Title: icd-2 – Isocitrate dehydrogenase [NADP] 2 in Mycobacterium tuberculosis [O53611]

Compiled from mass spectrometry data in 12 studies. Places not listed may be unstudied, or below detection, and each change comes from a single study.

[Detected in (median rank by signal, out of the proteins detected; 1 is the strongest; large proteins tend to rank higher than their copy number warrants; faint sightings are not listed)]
- cultured cells: #110 of 2000 (11 studies, middle half 77 to 180)

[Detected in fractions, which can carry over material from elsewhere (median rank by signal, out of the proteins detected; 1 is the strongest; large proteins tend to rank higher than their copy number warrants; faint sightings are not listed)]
- cultured cells, culture medium: #120 of 760 (2 studies, 69 to 170)

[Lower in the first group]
- acid stress pH 4.5 vs pH 6.5, in culture filtrate of Mycobacterium tuberculosis clinical isolate S169 cultures: 3.2-fold (n=3)